**Canis lupus Rpl18a – 60S ribosomal protein L18a**

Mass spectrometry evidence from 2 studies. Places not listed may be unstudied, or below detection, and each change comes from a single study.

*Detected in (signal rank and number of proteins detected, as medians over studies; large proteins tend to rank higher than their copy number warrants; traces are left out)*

  SI-6 cells (Canis lupus familiaris with Influenza A virus): #290 of 1300 (1 study)
  MDCK cells (Canis lupus familiaris with Influenza A virus): #300 of 1300 (1 study)

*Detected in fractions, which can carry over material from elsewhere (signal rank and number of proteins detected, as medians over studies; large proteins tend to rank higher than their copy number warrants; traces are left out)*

  cecum, mucus: #680 of 2700 (1 study)